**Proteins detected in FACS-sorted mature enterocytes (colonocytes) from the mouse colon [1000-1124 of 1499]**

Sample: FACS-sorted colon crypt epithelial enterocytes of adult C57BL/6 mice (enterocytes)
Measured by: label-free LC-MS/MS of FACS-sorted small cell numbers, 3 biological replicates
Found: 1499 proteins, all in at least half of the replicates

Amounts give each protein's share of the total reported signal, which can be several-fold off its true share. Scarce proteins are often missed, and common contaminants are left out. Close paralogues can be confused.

{"Rank": 1000, "Gene name": "Nipsnap2", "Protein name": "Protein NipSnap homolog 2", "Share (ppm)": 57}
{"Rank": 1001, "Gene name": "Gipc2", "Protein name": "PDZ domain-containing protein GIPC2", "Share (ppm)": 57}
{"Rank": 1002, "Gene name": "Nasp", "Protein name": "Nuclear autoantigenic sperm protein", "Share (ppm)": 57}
{"Rank": 1003, "Gene name": "Serpinc1", "Protein name": "Antithrombin-III", "Share (ppm)": 57}
{"Rank": 1004, "Gene name": "Paics", "Protein name": "Bifunctional phosphoribosylaminoimidazole carboxylase/phosphoribosylaminoimidazole succinocarboxamide synthetase", "Share (ppm)": 57}
{"Rank": 1005, "Gene name": "Dek", "Protein name": "Protein DEK", "Share (ppm)": 57}
{"Rank": 1006, "Gene name": "Lman2", "Protein name": "Vesicular integral-membrane protein VIP36", "Share (ppm)": 56}
{"Rank": 1007, "Gene name": "Bphl", "Protein name": "Serine hydrolase BPHL", "Share (ppm)": 56}
{"Rank": 1008, "Gene name": "Rnps1", "Protein name": "RNA-binding protein with serine-rich domain 1", "Share (ppm)": 56}
{"Rank": 1009, "Gene name": "Snrpg", "Protein name": "Small nuclear ribonucleoprotein G", "Share (ppm)": 55}
{"Rank": 1010, "Gene name": "Ergic1", "Protein name": "Endoplasmic reticulum-Golgi intermediate compartment protein 1", "Share (ppm)": 55}
{"Rank": 1011, "Gene name": "Upf1", "Protein name": "Regulator of nonsense transcripts 1", "Share (ppm)": 55}
{"Rank": 1012, "Gene name": "Msra", "Protein name": "Mitochondrial peptide methionine sulfoxide reductase", "Share (ppm)": 55}
{"Rank": 1013, "Gene name": "Naxe", "Protein name": "NAD(P)H-hydrate epimerase", "Share (ppm)": 55}
{"Rank": 1014, "Gene name": "Nsf", "Protein name": "Vesicle-fusing ATPase", "Share (ppm)": 55}
{"Rank": 1015, "Gene name": "Ranbp2", "Protein name": "E3 SUMO-protein ligase RanBP2", "Share (ppm)": 55}
{"Rank": 1016, "Gene name": "Gusb", "Protein name": "Beta-glucuronidase", "Share (ppm)": 55}
{"Rank": 1017, "Gene name": "Cad", "Protein name": "Multifunctional protein CAD", "Share (ppm)": 55}
{"Rank": 1018, "Gene name": "Psmb3", "Protein name": "Proteasome subunit beta type-3", "Share (ppm)": 54}
{"Rank": 1019, "Gene name": "Scrib", "Protein name": "Protein scribble homolog", "Share (ppm)": 54}
{"Rank": 1020, "Gene name": "Acsl3", "Protein name": "Fatty acid CoA ligase Acsl3", "Share (ppm)": 54}
{"Rank": 1021, "Gene name": "Rhoa/Rhoc", "Protein name": "Transforming protein RhoA", "Share (ppm)": 54}
{"Rank": 1022, "Gene name": "RTRAF", "Protein name": "RNA transcription, translation and transport factor protein", "Share (ppm)": 54}
{"Rank": 1023, "Gene name": "Mrps27", "Protein name": "Small ribosomal subunit protein mS27", "Share (ppm)": 54}
{"Rank": 1024, "Gene name": "Tfam", "Protein name": "Transcription factor A, mitochondrial", "Share (ppm)": 54}
{"Rank": 1025, "Gene name": "Dcps", "Protein name": "m7GpppX diphosphatase", "Share (ppm)": 53}
{"Rank": 1026, "Gene name": "Mrpl40", "Protein name": "Large ribosomal subunit protein mL40", "Share (ppm)": 53}
{"Rank": 1027, "Gene name": "Mavs", "Protein name": "Mitochondrial antiviral-signaling protein", "Share (ppm)": 53}
{"Rank": 1028, "Gene name": "Afg3l2", "Protein name": "Mitochondrial inner membrane m-AAA protease component AFG3L2", "Share (ppm)": 53}
{"Rank": 1029, "Gene name": "Hspa1a/Hspa1b", "Protein name": "Heat shock 70 kDa protein 1A", "Share (ppm)": 53}
{"Rank": 1030, "Gene name": "Snrnp40", "Protein name": "U5 small nuclear ribonucleoprotein 40 kDa protein", "Share (ppm)": 53}
{"Rank": 1031, "Gene name": "Txndc12", "Protein name": "Thioredoxin domain-containing protein 12", "Share (ppm)": 53}
{"Rank": 1032, "Gene name": "Supt16h", "Protein name": "FACT complex subunit SPT16", "Share (ppm)": 53}
{"Rank": 1033, "Gene name": "Des", "Protein name": "Desmin", "Share (ppm)": 53}
{"Rank": 1034, "Gene name": "Hsd17b11", "Protein name": "Estradiol 17-beta-dehydrogenase 11", "Share (ppm)": 53}
{"Rank": 1035, "Gene name": "Samm50", "Protein name": "Sorting and assembly machinery component 50 homolog", "Share (ppm)": 52}
{"Rank": 1036, "Gene name": "Gfm1", "Protein name": "Elongation factor G, mitochondrial", "Share (ppm)": 52}
{"Rank": 1037, "Gene name": "Psmd6", "Protein name": "26S proteasome non-ATPase regulatory subunit 6", "Share (ppm)": 52}
{"Rank": 1038, "Gene name": "Cast", "Protein name": "Calpastatin", "Share (ppm)": 52}
{"Rank": 1039, "Gene name": "Aldh6a1", "Protein name": "Methylmalonate-semialdehyde/malonate-semialdehyde dehydrogenase [acylating], mitochondrial", "Share (ppm)": 52}
{"Rank": 1040, "Gene name": "Abcc3", "Protein name": "ATP-binding cassette sub-family C member 3", "Share (ppm)": 52}
{"Rank": 1041, "Gene name": "Mthfd1l", "Protein name": "Monofunctional C1-tetrahydrofolate synthase, mitochondrial", "Share (ppm)": 52}
{"Rank": 1042, "Gene name": "Abce1", "Protein name": "ATP-binding cassette sub-family E member 1", "Share (ppm)": 52}
{"Rank": 1043, "Gene name": "Hexa", "Protein name": "Beta-hexosaminidase subunit alpha", "Share (ppm)": 52}
{"Rank": 1044, "Gene name": "Mrps22", "Protein name": "Small ribosomal subunit protein mS22", "Share (ppm)": 52}
{"Rank": 1045, "Gene name": "Smc3", "Protein name": "Structural maintenance of chromosomes protein 3", "Share (ppm)": 52}
{"Rank": 1046, "Gene name": "Rps6ka3", "Protein name": "Ribosomal protein S6 kinase alpha-3", "Share (ppm)": 51}
{"Rank": 1047, "Gene name": "Nras/Hras", "Protein name": "GTPase NRas", "Share (ppm)": 51}
{"Rank": 1048, "Gene name": "Fabp2", "Protein name": "Fatty acid-binding protein, intestinal", "Share (ppm)": 51}
{"Rank": 1049, "Gene name": "Fahd1", "Protein name": "Oxaloacetate tautomerase FAHD1, mitochondrial", "Share (ppm)": 51}
{"Rank": 1050, "Gene name": "Gadd45gip1", "Protein name": "Large ribosomal subunit protein mL64", "Share (ppm)": 51}
{"Rank": 1051, "Gene name": "Mrps23", "Protein name": "Small ribosomal subunit protein mS23", "Share (ppm)": 50}
{"Rank": 1052, "Gene name": "Srprb", "Protein name": "Signal recognition particle receptor subunit beta", "Share (ppm)": 50}
{"Rank": 1053, "Gene name": "Sumo1", "Protein name": "Small ubiquitin-related modifier 1", "Share (ppm)": 50}
{"Rank": 1054, "Gene name": "Ctbp1", "Protein name": "C-terminal-binding protein 1", "Share (ppm)": 50}
{"Rank": 1055, "Gene name": "Fkbp1a", "Protein name": "Peptidyl-prolyl cis-trans isomerase FKBP1A", "Share (ppm)": 50}
{"Rank": 1056, "Gene name": "C1qbp", "Protein name": "Complement component 1 Q subcomponent-binding protein, mitochondrial", "Share (ppm)": 50}
{"Rank": 1057, "Gene name": "CMC2_MOUSE", "Protein name": "Calcium-binding mitochondrial carrier protein Aralar2", "Share (ppm)": 49}
{"Rank": 1058, "Gene name": "Smarca4", "Protein name": "SWI/SNF-related matrix-associated actin-dependent regulator of chromatin subfamily A member 4", "Share (ppm)": 49}
{"Rank": 1059, "Gene name": "Capns1", "Protein name": "Calpain small subunit 1", "Share (ppm)": 49}
{"Rank": 1060, "Gene name": "Sf3b5", "Protein name": "Splicing factor 3B subunit 5", "Share (ppm)": 49}
{"Rank": 1061, "Gene name": "Psmd14", "Protein name": "26S proteasome non-ATPase regulatory subunit 14", "Share (ppm)": 49}
{"Rank": 1062, "Gene name": "Snrpa", "Protein name": "U1 small nuclear ribonucleoprotein A", "Share (ppm)": 49}
{"Rank": 1063, "Gene name": "Selenom", "Protein name": "Selenoprotein M", "Share (ppm)": 49}
{"Rank": 1064, "Gene name": "Hsph1", "Protein name": "Heat shock protein 105 kDa", "Share (ppm)": 49}
{"Rank": 1065, "Gene name": "Clpx", "Protein name": "ATP-dependent clpX-like chaperone, mitochondrial", "Share (ppm)": 49}
{"Rank": 1066, "Gene name": "Phgdh", "Protein name": "D-3-phosphoglycerate dehydrogenase", "Share (ppm)": 49}
{"Rank": 1067, "Gene name": "Vps35", "Protein name": "Vacuolar protein sorting-associated protein 35", "Share (ppm)": 49}
{"Rank": 1068, "Gene name": "Fuca1", "Protein name": "Tissue alpha-L-fucosidase", "Share (ppm)": 49}
{"Rank": 1069, "Gene name": "Mal2", "Protein name": "Protein MAL2", "Share (ppm)": 48}
{"Rank": 1070, "Gene name": "Mrpl46", "Protein name": "Large ribosomal subunit protein mL46", "Share (ppm)": 48}
{"Rank": 1071, "Gene name": "Ewsr1", "Protein name": "RNA-binding protein EWS", "Share (ppm)": 48}
{"Rank": 1072, "Gene name": "Ndufa3", "Protein name": "NADH dehydrogenase [ubiquinone] 1 alpha subcomplex subunit 3", "Share (ppm)": 48}
{"Rank": 1073, "Gene name": "Glb1", "Protein name": "Beta-galactosidase", "Share (ppm)": 48}
{"Rank": 1074, "Gene name": "Ptgr3", "Protein name": "Prostaglandin reductase-3", "Share (ppm)": 48}
{"Rank": 1075, "Gene name": "Pfkp", "Protein name": "ATP-dependent 6-phosphofructokinase, platelet type", "Share (ppm)": 48}
{"Rank": 1076, "Gene name": "Rpl23", "Protein name": "Large ribosomal subunit protein uL14", "Share (ppm)": 48}
{"Rank": 1077, "Gene name": "Atox1", "Protein name": "Copper transport protein ATOX1", "Share (ppm)": 48}
{"Rank": 1078, "Gene name": "Apoo", "Protein name": "MICOS complex subunit Mic26", "Share (ppm)": 48}
{"Rank": 1079, "Gene name": "Snx5", "Protein name": "Sorting nexin-5", "Share (ppm)": 48}
{"Rank": 1080, "Gene name": "Mars1", "Protein name": "Methionine--tRNA ligase, cytoplasmic", "Share (ppm)": 48}
{"Rank": 1081, "Gene name": "Clta", "Protein name": "Clathrin light chain A", "Share (ppm)": 47}
{"Rank": 1082, "Gene name": "Otub1", "Protein name": "Ubiquitin thioesterase OTUB1", "Share (ppm)": 47}
{"Rank": 1083, "Gene name": "Hmgn5", "Protein name": "High mobility group nucleosome-binding domain-containing protein 5", "Share (ppm)": 47}
{"Rank": 1084, "Gene name": "Cdc5l", "Protein name": "Cell division cycle 5-like protein", "Share (ppm)": 47}
{"Rank": 1085, "Gene name": "Rprd1b", "Protein name": "Regulation of nuclear pre-mRNA domain-containing protein 1B", "Share (ppm)": 47}
{"Rank": 1086, "Gene name": "Pon3", "Protein name": "Serum paraoxonase/lactonase 3", "Share (ppm)": 47}
{"Rank": 1087, "Gene name": "Ahsa1", "Protein name": "Activator of 90 kDa heat shock protein ATPase homolog 1", "Share (ppm)": 47}
{"Rank": 1088, "Gene name": "Aacs", "Protein name": "Acetoacetyl-CoA synthetase", "Share (ppm)": 47}
{"Rank": 1089, "Gene name": "Arpc5", "Protein name": "Actin-related protein 2/3 complex subunit 5", "Share (ppm)": 47}
{"Rank": 1090, "Gene name": "Blvra", "Protein name": "Biliverdin reductase A", "Share (ppm)": 47}
{"Rank": 1091, "Gene name": "Mki67", "Protein name": "Proliferation marker protein Ki-67", "Share (ppm)": 47}
{"Rank": 1092, "Gene name": "Ociad1", "Protein name": "OCIA domain-containing protein 1", "Share (ppm)": 47}
{"Rank": 1093, "Gene name": "Cluh", "Protein name": "Clustered mitochondria protein homolog", "Share (ppm)": 46}
{"Rank": 1094, "Gene name": "Apex1", "Protein name": "DNA repair nuclease/redox regulator APEX1", "Share (ppm)": 46}
{"Rank": 1095, "Gene name": "Gspt1/Gspt2", "Protein name": "Eukaryotic peptide chain release factor GTP-binding subunit ERF3A", "Share (ppm)": 46}
{"Rank": 1096, "Gene name": "Mat2b", "Protein name": "Methionine adenosyltransferase 2 subunit beta", "Share (ppm)": 45}
{"Rank": 1097, "Gene name": "Ppil1", "Protein name": "Peptidyl-prolyl cis-trans isomerase-like 1", "Share (ppm)": 45}
{"Rank": 1098, "Gene name": "Chtop", "Protein name": "Chromatin target of PRMT1 protein", "Share (ppm)": 45}
{"Rank": 1099, "Gene name": "Psmd1", "Protein name": "26S proteasome non-ATPase regulatory subunit 1", "Share (ppm)": 45}
{"Rank": 1100, "Gene name": "Ybx3", "Protein name": "Y-box-binding protein 3", "Share (ppm)": 44}
{"Rank": 1101, "Gene name": "Pcna", "Protein name": "Proliferating cell nuclear antigen", "Share (ppm)": 44}
{"Rank": 1102, "Gene name": "Pls1", "Protein name": "Plastin-1", "Share (ppm)": 44}
{"Rank": 1103, "Gene name": "Eps8l3", "Protein name": "Epidermal growth factor receptor kinase substrate 8-like protein 3", "Share (ppm)": 44}
{"Rank": 1104, "Gene name": "Flii", "Protein name": "Protein flightless-1 homolog", "Share (ppm)": 44}
{"Rank": 1105, "Gene name": "Pkp1", "Protein name": "Plakophilin-1", "Share (ppm)": 44}
{"Rank": 1106, "Gene name": "Napa", "Protein name": "Alpha-soluble NSF attachment protein", "Share (ppm)": 44}
{"Rank": 1107, "Gene name": "Cnn1", "Protein name": "Calponin-1", "Share (ppm)": 44}
{"Rank": 1108, "Gene name": "Tomm22", "Protein name": "Mitochondrial import receptor subunit TOM22 homolog", "Share (ppm)": 44}
{"Rank": 1109, "Gene name": "Nap1l4", "Protein name": "Nucleosome assembly protein 1-like 4", "Share (ppm)": 44}
{"Rank": 1110, "Gene name": "Ndufab1", "Protein name": "Acyl carrier protein, mitochondrial", "Share (ppm)": 44}
{"Rank": 1111, "Gene name": "Sdf4", "Protein name": "45 kDa calcium-binding protein", "Share (ppm)": 44}
{"Rank": 1112, "Gene name": "Dnaja1", "Protein name": "DnaJ homolog subfamily A member 1", "Share (ppm)": 43}
{"Rank": 1113, "Gene name": "Ilf3", "Protein name": "Interleukin enhancer-binding factor 3", "Share (ppm)": 43}
{"Rank": 1114, "Gene name": "Dnajc3", "Protein name": "DnaJ homolog subfamily C member 3", "Share (ppm)": 43}
{"Rank": 1115, "Gene name": "Cbx5", "Protein name": "Chromobox protein homolog 5", "Share (ppm)": 42}
{"Rank": 1116, "Gene name": "Plxnb2", "Protein name": "Plexin-B2", "Share (ppm)": 42}
{"Rank": 1117, "Gene name": "Fis1", "Protein name": "Mitochondrial fission 1 protein", "Share (ppm)": 42}
{"Rank": 1118, "Gene name": "Glo1", "Protein name": "Lactoylglutathione lyase", "Share (ppm)": 41}
{"Rank": 1119, "Gene name": "Hk2", "Protein name": "Hexokinase-2", "Share (ppm)": 41}
{"Rank": 1120, "Gene name": "Acad8", "Protein name": "Isobutyryl-CoA dehydrogenase, mitochondrial", "Share (ppm)": 41}
{"Rank": 1121, "Gene name": "Itpr3", "Protein name": "Inositol 1,4,5-trisphosphate-gated calcium channel ITPR3", "Share (ppm)": 41}
{"Rank": 1122, "Gene name": "Eif3h", "Protein name": "Eukaryotic translation initiation factor 3 subunit H", "Share (ppm)": 41}
{"Rank": 1123, "Gene name": "Acy1", "Protein name": "Aminoacylase-1", "Share (ppm)": 41}
{"Rank": 1124, "Gene name": "Acss2", "Protein name": "Acetyl-coenzyme A synthetase, cytoplasmic", "Share (ppm)": 41}